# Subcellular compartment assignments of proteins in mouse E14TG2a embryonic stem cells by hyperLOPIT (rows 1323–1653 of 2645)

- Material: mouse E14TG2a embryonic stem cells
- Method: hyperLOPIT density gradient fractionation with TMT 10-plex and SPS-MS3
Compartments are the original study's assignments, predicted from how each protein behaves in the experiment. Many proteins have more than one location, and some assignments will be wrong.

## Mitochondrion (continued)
gene name	name	note
Mrrf	Ribosome-recycling factor, mitochondrial	
Mt-Cyb	Cytochrome b	
Mtarc2	Mitochondrial amidoxime reducing component 2	
Mtatp8	ATP synthase F(0) complex subunit 8	
Mtch1	Mitochondrial carrier homolog 1	
Mtch2	Mitochondrial carrier homolog 2	
Mtco1	Cytochrome c oxidase subunit 1	
Mtco2	Cytochrome c oxidase subunit 2	
Mterf1a	Transcription termination factor 1a, mitochondrial	
Mterf3	Transcription termination factor 3, mitochondrial	
Mtfp1	Mitochondrial fission process protein 1	
Mtfr1	Mitochondrial fission regulator 1	
Mtfr1l	Mitochondrial fission regulator 1-like	
Mtg1	Mitochondrial ribosome-associated GTPase 1	
Mthfd1l	Monofunctional C1-tetrahydrofolate synthase, mitochondrial	
Mthfd2	Bifunctional methylenetetrahydrofolate dehydrogenase/cyclohydrolase, mitochondrial	
Mtif2	Translation initiation factor IF-2, mitochondrial	
Mtnd1	NADH-ubiquinone oxidoreductase chain 1	
Mtnd5	NADH-ubiquinone oxidoreductase chain 5	
Mto1	5-taurinomethyluridine-[tRNA] synthase subunit MTO1, mitochondrial	
Mtpap	Poly(A) RNA polymerase, mitochondrial	
Mtres1	Mitochondrial transcription rescue factor 1	
Mtx1	Metaxin-1	
Mtx2	Metaxin-2	
Nadk2	NAD kinase 2, mitochondrial	
Naxd	ATP-dependent (S)-NAD(P)H-hydrate dehydratase	
Naxe	NAD(P)H-hydrate epimerase	
Ndufa10	NADH dehydrogenase [ubiquinone] 1 alpha subcomplex subunit 10, mitochondrial	
Ndufa11	NADH dehydrogenase [ubiquinone] 1 alpha subcomplex subunit 11	
Ndufa12	NADH dehydrogenase [ubiquinone] 1 alpha subcomplex subunit 12	
Ndufa13	NADH dehydrogenase [ubiquinone] 1 alpha subcomplex subunit 13	
Ndufa2	NADH dehydrogenase [ubiquinone] 1 alpha subcomplex subunit 2	
Ndufa3	NADH dehydrogenase [ubiquinone] 1 alpha subcomplex subunit 3	
Ndufa4	Cytochrome c oxidase subunit NDUFA4	
Ndufa4l2	NADH dehydrogenase [ubiquinone] 1 alpha subcomplex subunit 4-like 2	
Ndufa5	NADH dehydrogenase [ubiquinone] 1 alpha subcomplex subunit 5	
Ndufa6	NADH dehydrogenase [ubiquinone] 1 alpha subcomplex subunit 6	
Ndufa7	NADH dehydrogenase [ubiquinone] 1 alpha subcomplex subunit 7	
Ndufa8	NADH dehydrogenase [ubiquinone] 1 alpha subcomplex subunit 8	
Ndufa9	NADH dehydrogenase [ubiquinone] 1 alpha subcomplex subunit 9, mitochondrial	
Ndufab1	Acyl carrier protein, mitochondrial	
Ndufaf1	Complex I intermediate-associated protein 30, mitochondrial	
Ndufaf2	NADH dehydrogenase [ubiquinone] 1 alpha subcomplex assembly factor 2	
Ndufaf3	NADH dehydrogenase [ubiquinone] 1 alpha subcomplex assembly factor 3	
Ndufaf4	NADH dehydrogenase [ubiquinone] 1 alpha subcomplex assembly factor 4	
Ndufaf7	Protein arginine methyltransferase NDUFAF7, mitochondrial	
Ndufb10	NADH dehydrogenase [ubiquinone] 1 beta subcomplex subunit 10	
Ndufb11	NADH dehydrogenase [ubiquinone] 1 beta subcomplex subunit 11, mitochondrial	
Ndufb3	NADH dehydrogenase [ubiquinone] 1 beta subcomplex subunit 3	
Ndufb4	NADH dehydrogenase [ubiquinone] 1 beta subcomplex subunit 4	
Ndufb5	NADH dehydrogenase [ubiquinone] 1 beta subcomplex subunit 5, mitochondrial	
Ndufb6	NADH dehydrogenase [ubiquinone] 1 beta subcomplex subunit 6	
Ndufb7	NADH dehydrogenase [ubiquinone] 1 beta subcomplex subunit 7	
Ndufb8	NADH dehydrogenase [ubiquinone] 1 beta subcomplex subunit 8, mitochondrial	
Ndufb9	NADH dehydrogenase [ubiquinone] 1 beta subcomplex subunit 9	
Ndufc2	NADH dehydrogenase [ubiquinone] 1 subunit C2	
Ndufs1	NADH-ubiquinone oxidoreductase 75 kDa subunit, mitochondrial	
Ndufs2	NADH dehydrogenase [ubiquinone] iron-sulfur protein 2, mitochondrial	
Ndufs3	NADH dehydrogenase [ubiquinone] iron-sulfur protein 3, mitochondrial	
Ndufs4	NADH dehydrogenase [ubiquinone] iron-sulfur protein 4, mitochondrial	
Ndufs5	NADH dehydrogenase [ubiquinone] iron-sulfur protein 5	
Ndufs6	NADH dehydrogenase [ubiquinone] iron-sulfur protein 6, mitochondrial	
Ndufs7	NADH dehydrogenase [ubiquinone] iron-sulfur protein 7, mitochondrial	
Ndufs8	NADH dehydrogenase [ubiquinone] iron-sulfur protein 8, mitochondrial	
Ndufv1	NADH dehydrogenase [ubiquinone] flavoprotein 1, mitochondrial	
Ndufv2	NADH dehydrogenase [ubiquinone] flavoprotein 2, mitochondrial	
Ndufv3	NADH dehydrogenase [ubiquinone] flavoprotein 3, mitochondrial	
Nfs1	Cysteine desulfurase	
Nfu1	NFU1 iron-sulfur cluster scaffold homolog, mitochondrial	
Ngrn	Neugrin	
Nipsnap1	Protein NipSnap homolog 1	
Nipsnap2	Protein NipSnap homolog 2	
Nipsnap3b	Protein NipSnap homolog 3B	annotated in UniProt as cytoplasm and cytosol
Nln	Neurolysin, mitochondrial	
Nnt	NAD(P) transhydrogenase, mitochondrial	
Noa1	Nitric oxide-associated protein 1	
Nsun4	5-cytosine rRNA methyltransferase NSUN4	
Nubpl	Iron-sulfur cluster transfer protein NUBPL	
Oat	Ornithine aminotransferase, mitochondrial	
Ociad1	OCIA domain-containing protein 1	annotated in UniProt as endosome
Ogdh	2-oxoglutarate dehydrogenase complex component E1	
Opa1	Dynamin-like GTPase OPA1, mitochondrial	
Oxa1l	Mitochondrial inner membrane protein OXA1L	
Oxct1	Succinyl-CoA:3-ketoacid coenzyme A transferase 1, mitochondrial	
Oxnad1	Oxidoreductase NAD-binding domain-containing protein 1	
Pam16	Mitochondrial import inner membrane translocase subunit TIM16	
Parl	Presenilin-associated rhomboid-like protein, mitochondrial	
Pars2	Probable proline--tRNA ligase, mitochondrial	
Pc	Pyruvate carboxylase, mitochondrial	
Pcca	Propionyl-CoA carboxylase alpha chain, mitochondrial	
Pccb	Propionyl-CoA carboxylase beta chain, mitochondrial	
Pck2	Phosphoenolpyruvate carboxykinase [GTP], mitochondrial	
Pdha1	Pyruvate dehydrogenase E1 component subunit alpha, somatic form, mitochondrial	
Pdhb	Pyruvate dehydrogenase E1 component subunit beta, mitochondrial	
Pdhx	Pyruvate dehydrogenase protein X component, mitochondrial	
Pdk1	[Pyruvate dehydrogenase (acetyl-transferring)] kinase isozyme 1, mitochondrial	
Pdk3	[Pyruvate dehydrogenase (acetyl-transferring)] kinase isozyme 3, mitochondrial	
Pdpr	Pyruvate dehydrogenase phosphatase regulatory subunit, mitochondrial	
Pet117	Protein PET117 homolog, mitochondrial	
Phb1	Prohibitin 1	
Phb2	Prohibitin-2	
Pisd	Phosphatidylserine decarboxylase proenzyme, mitochondrial	
Pitrm1	Presequence protease, mitochondrial	
Pmpca	Mitochondrial-processing peptidase subunit alpha	
Pmpcb	Mitochondrial-processing peptidase subunit beta	
Pnkd	Probable thioesterase PNKD	
Pnpt1	Polyribonucleotide nucleotidyltransferase 1, mitochondrial	
Poldip2	Polymerase delta-interacting protein 2	
Polrmt	DNA-directed RNA polymerase, mitochondrial	
Ppa2	Inorganic pyrophosphatase 2, mitochondrial	
Ppif	Peptidyl-prolyl cis-trans isomerase F, mitochondrial	
Ppox	Protoporphyrinogen oxidase	
Prdx3	Thioredoxin-dependent peroxide reductase, mitochondrial	
Prdx5	Peroxiredoxin-5, mitochondrial	
Prepl	Prolyl endopeptidase-like	annotated in UniProt as cytoplasm and cytosol
Prodh	Proline dehydrogenase 1, mitochondrial	
Prorp	Mitochondrial ribonuclease P catalytic subunit	
Ptcd1	Pentatricopeptide repeat-containing protein 1, mitochondrial	
Ptcd2	Pentatricopeptide repeat-containing protein 2, mitochondrial	
Ptcd3	Small ribosomal subunit protein mS39	
Ptges2	Prostaglandin E synthase 2	annotated in UniProt as Golgi and nucleus
Ptpmt1	Phosphatidylglycerophosphatase and protein-tyrosine phosphatase 1	
Ptrh2	Peptidyl-tRNA hydrolase 2, mitochondrial	
Pycr1	Pyrroline-5-carboxylate reductase 1, mitochondrial	
Pycr2	Pyrroline-5-carboxylate reductase 2	
Qrsl1	Glutamyl-tRNA(Gln) amidotransferase subunit A, mitochondrial	
Rars2	Probable arginine--tRNA ligase, mitochondrial	
Rbfa	Putative ribosome-binding factor A, mitochondrial	
Rcc1l	RCC1-like G exchanging factor-like protein	
Rdh13	Retinol dehydrogenase 13	
Rexo2	Oligoribonuclease, mitochondrial	
Rhot1	Mitochondrial Rho GTPase 1	
Rhot2	Mitochondrial Rho GTPase 2	
Rmdn3	Regulator of microtubule dynamics protein 3	
Rmnd1	Required for meiotic nuclear division protein 1 homolog	
Rpusd3	Mitochondrial mRNA pseudouridine synthase Rpusd3	
Rpusd4	Pseudouridylate synthase RPUSD4, mitochondrial	
Rtn4ip1	NAD(P)H oxidoreductase RTN4IP1, mitochondrial	
Samm50	Sorting and assembly machinery component 50 homolog	
Sars2	Serine--tRNA ligase, mitochondrial	
Sco1	Protein SCO1 homolog, mitochondrial	
Sco2	Protein SCO2 homolog, mitochondrial	
Sdha	Succinate dehydrogenase [ubiquinone] flavoprotein subunit, mitochondrial	
Sdhaf2	Succinate dehydrogenase assembly factor 2, mitochondrial	
Sdhaf4	Succinate dehydrogenase assembly factor 4, mitochondrial	
Sdhb	Succinate dehydrogenase [ubiquinone] iron-sulfur subunit, mitochondrial	
Sdhc	Succinate dehydrogenase cytochrome b560 subunit, mitochondrial	
Sdhd	Succinate dehydrogenase [ubiquinone] cytochrome b small subunit, mitochondrial	
Sfxn1	Sideroflexin-1	
Slc25a10	Mitochondrial dicarboxylate carrier	
Slc25a11	Mitochondrial 2-oxoglutarate/malate carrier protein	
Slc25a12	Electrogenic aspartate/glutamate antiporter SLC25A12, mitochondrial	
Slc25a13	Electrogenic aspartate/glutamate antiporter SLC25A13, mitochondrial	
Slc25a15	Mitochondrial ornithine transporter 1	
Slc25a16	Solute carrier family 25 member 16	
Slc25a19	Mitochondrial thiamine pyrophosphate carrier	
Slc25a20	Mitochondrial carnitine/acylcarnitine carrier protein	
Slc25a22	Mitochondrial glutamate carrier 1	
Slc25a3	Solute carrier family 25 member 3	
Slc25a31	ADP/ATP translocase 4	
Slc25a4	ADP/ATP translocase 1	
Slc25a5	ADP/ATP translocase 2	
Slirp	SRA stem-loop-interacting RNA-binding protein, mitochondrial	
Sod2	Superoxide dismutase [Mn], mitochondrial	
Spg7	Mitochondrial inner membrane m-AAA protease component paraplegin	
Spryd4	SPRY domain-containing protein 4	
Stoml2	Stomatin-like protein 2, mitochondrial	
Sucla2	Succinate--CoA ligase [ADP-forming] subunit beta, mitochondrial	
Suclg1	Succinate--CoA ligase [ADP/GDP-forming] subunit alpha, mitochondrial	
Suclg2	Succinate--CoA ligase [GDP-forming] subunit beta, mitochondrial	
Supv3l1	ATP-dependent RNA helicase SUPV3L1, mitochondrial	
Synj2bp	Synaptojanin-2-binding protein	
Taco1	Translational activator of cytochrome c oxidase 1	
Tamm41	Phosphatidate cytidylyltransferase, mitochondrial	
Tars2	Threonine--tRNA ligase, mitochondrial	
Tbrg4	FAST kinase domain-containing protein 4	
Tdh	L-threonine 3-dehydrogenase, mitochondrial	
Tefm	Transcription elongation factor, mitochondrial	
Tfam	Transcription factor A, mitochondrial	
Tfb1m	Dimethyladenosine transferase 1, mitochondrial	
Thnsl1	Threonine synthase-like 1	
Timm10	Mitochondrial import inner membrane translocase subunit Tim10	
Timm10b	Mitochondrial import inner membrane translocase subunit Tim10 B	
Timm13	Mitochondrial import inner membrane translocase subunit Tim13	
Timm17a	Mitochondrial import inner membrane translocase subunit Tim17-A	
Timm17b	Mitochondrial import inner membrane translocase subunit Tim17-B	
Timm22	Mitochondrial import inner membrane translocase subunit Tim22	
Timm23	Mitochondrial import inner membrane translocase subunit Tim23	
Timm29	Mitochondrial import inner membrane translocase subunit Tim29	
Timm44	Mitochondrial import inner membrane translocase subunit TIM44	
Timm50	Mitochondrial import inner membrane translocase subunit TIM50	
Timm8a1	Mitochondrial import inner membrane translocase subunit Tim8 A	
Timm8b	Mitochondrial import inner membrane translocase subunit Tim8 B	
Timm9	Mitochondrial import inner membrane translocase subunit Tim9	
Timmdc1	Complex I assembly factor TIMMDC1, mitochondrial	
Tmem11	Transmembrane protein 11, mitochondrial	
Tmem160	Transmembrane protein 160	
Tmem186	Transmembrane protein 186	
Tomm20	Mitochondrial import receptor subunit TOM20 homolog	
Tomm22	Mitochondrial import receptor subunit TOM22 homolog	
Tomm40	Mitochondrial import receptor subunit TOM40 homolog	
Tomm40l	Mitochondrial import receptor subunit TOM40B	
Tomm6	Mitochondrial import receptor subunit TOM6 homolog	
Tomm70	Mitochondrial import receptor subunit TOM70	
Trap1	Heat shock protein 75 kDa, mitochondrial	
Triap1	TP53-regulated inhibitor of apoptosis 1	
Trmt10c	tRNA methyltransferase 10 homolog C	
Trmu	Mitochondrial tRNA-specific 2-thiouridylase 1	
Trnt1	CCA tRNA nucleotidyltransferase 1, mitochondrial	
Tsfm	Elongation factor Ts, mitochondrial	
Tst	Thiosulfate sulfurtransferase	
Tufm	Elongation factor Tu, mitochondrial	
Twnk	Twinkle mtDNA helicase	
Txn2	Thioredoxin, mitochondrial	
Uqcc1	Ubiquinol-cytochrome c reductase complex assembly factor 1	
Uqcc2	Ubiquinol-cytochrome c reductase complex assembly factor 2	
Uqcr10	Cytochrome b-c1 complex subunit 9	
Uqcr11	Cytochrome b-c1 complex subunit 10	
Uqcrb	Cytochrome b-c1 complex subunit 7	
Uqcrc1	Cytochrome b-c1 complex subunit 1, mitochondrial	
Uqcrc2	Cytochrome b-c1 complex subunit 2, mitochondrial	
Uqcrfs1	Cytochrome b-c1 complex subunit Rieske, mitochondrial	
Uqcrh	Cytochrome b-c1 complex subunit 6, mitochondrial	
Uqcrq	Cytochrome b-c1 complex subunit 8	
Vars2	Valine--tRNA ligase, mitochondrial	
Vdac1	Non-selective voltage-gated ion channel VDAC1	
Vdac2	Non-selective voltage-gated ion channel VDAC2	
Vdac3	Non-selective voltage-gated ion channel VDAC3	
Vwa8	von Willebrand factor A domain-containing protein 8	
Wars2	Tryptophan--tRNA ligase, mitochondrial	
Yars2	Tyrosine--tRNA ligase, mitochondrial	
Yme1l1	ATP-dependent zinc metalloprotease YME1L1	
mt-Co3	Cytochrome c oxidase subunit 3	
mt-Nd2	NADH-ubiquinone oxidoreductase chain 2	
mt-Nd3	NADH-ubiquinone oxidoreductase chain 3	

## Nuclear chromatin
gene	name	note
Actr5	Actin-related protein 5	
Actr8	Actin-related protein 8	
Adnp	Activity-dependent neuroprotector homeobox protein	
Adnp2	Activity-dependent neuroprotector homeobox protein 2	
Aff4	AF4/FMR2 family member 4	
Ahctf1	Protein ELYS	
Ahdc1	Transcription factor Gibbin	
Apex1	DNA repair nuclease/redox regulator APEX1	
Arid3b	AT-rich interactive domain-containing protein 3B	
Arid5b	AT-rich interactive domain-containing protein 5B	
Atad2	ATPase family AAA domain-containing protein 2	
Atad5	ATPase family AAA domain-containing protein 5	
Atf1	Cyclic AMP-dependent transcription factor ATF-1	
Atf2	Cyclic AMP-dependent transcription factor ATF-2	
Atf7ip	Activating transcription factor 7-interacting protein 1	
Atm	Serine-protein kinase ATM	
Atrx	Transcriptional regulator ATRX	
Aurkb	Aurora kinase B	
Baz1a	Bromodomain adjacent to zinc finger domain protein 1A	
Baz1b	Tyrosine-protein kinase BAZ1B	
Baz2a	Bromodomain adjacent to zinc finger domain protein 2A	
Bcl7b	B-cell CLL/lymphoma 7 protein family member B	
Bend3	BEN domain-containing protein 3	
Bicral	BRD4-interacting chromatin-remodeling complex-associated protein-like	
Brca1	Breast cancer type 1 susceptibility protein homolog	
Brd2	Bromodomain-containing protein 2	
Brd3	Bromodomain-containing protein 3	
Brd4	Bromodomain-containing protein 4	
Brd7	Bromodomain-containing protein 7	
Brd8	Bromodomain-containing protein 8	
Cbx5	Chromobox protein homolog 5	
Cdca5	Sororin	
Cdca8	Borealin	
Cdk2ap1	Cyclin-dependent kinase 2-associated protein 1	
Cenpc	Centromere protein C	
Cenpv	Centromere protein V	
Cggbp1	CGG triplet repeat-binding protein 1	
Chaf1a	Chromatin assembly factor 1 subunit A	
Chaf1b	Chromatin assembly factor 1 subunit B	
Chd1	Chromodomain-helicase-DNA-binding protein 1	
Chd1l	Chromodomain-helicase-DNA-binding protein 1-like	
Chd4	Chromodomain-helicase-DNA-binding protein 4	
Chd8	Chromodomain-helicase-DNA-binding protein 8	
Ckap2	Cytoskeleton-associated protein 2	annotated in UniProt as cytoplasm and cytoskeleton
Cmas	N-acylneuraminate cytidylyltransferase	
Ctcf	Transcriptional repressor CTCF	
Ctdspl2	CTD small phosphatase-like protein 2	
Cxxc1	CXXC-type zinc finger protein 1	
Dek	Protein DEK	
Dmap1	DNA methyltransferase 1-associated protein 1	
Dnmt1	DNA (cytosine-5)-methyltransferase 1	
Dnmt3a	DNA (cytosine-5)-methyltransferase 3A	
Dnmt3b	DNA (cytosine-5)-methyltransferase 3B	
Dnttip1	Deoxynucleotidyltransferase terminal-interacting protein 1	
Dpf2	Zinc finger protein ubi-d4	
Dppa2	Developmental pluripotency-associated protein 2	
Dppa4	Developmental pluripotency-associated protein 4	
Dr1	Protein Dr1	
Eed	Polycomb protein EED	
Ehmt2	Histone-lysine N-methyltransferase EHMT2	
Elf2	ETS-related transcription factor Elf-2	
Ep400	E1A-binding protein p400	
Esrrb	Steroid hormone receptor ERR2	
Ezh2	Histone-lysine N-methyltransferase EZH2	
Fancd2	Fanconi anemia group D2 protein homolog	
Fanci	Fanconi anemia group I protein homolog	
Gabpa	GA-binding protein alpha chain	
Gatad2a	Transcriptional repressor p66 alpha	
Gatad2b	Transcriptional repressor p66-beta	
Glyr1	Cytokine-like nuclear factor N-PAC	
Gtf2i	General transcription factor II-I	
Gtf3c1	General transcription factor 3C polypeptide 1	
Gtf3c2	General transcription factor 3C polypeptide 2	
Gtf3c4	General transcription factor 3C polypeptide 4	
Gzf1	GDNF-inducible zinc finger protein 1	
H1-0	Histone H1.0	
H1-1	Histone H1.1	
H1-2	Histone H1.2	
H1-3	Histone H1.3	
H1-4	Histone H1.4	
H1-5	Histone H1.5	
H1-6	Histone H1t	
H2ac12	Histone H2A type 1-H	
H2ac21	Histone H2A type 2-B	
H2ax	Histone H2AX	
H2az1	Histone H2A.Z	
H2bc14	Histone H2B type 1-M	
H2bc26	Histone H2B type 3-B	
H3-5	Histone H3.3C	
H3c2	Histone H3.2	
H4c1	Histone H4	
Hdac1	Histone deacetylase 1	
Hdac2	Histone deacetylase 2	
Hira	Protein HIRA	
Hltf	Helicase-like transcription factor	
Hmga1	High mobility group protein HMG-I/HMG-Y	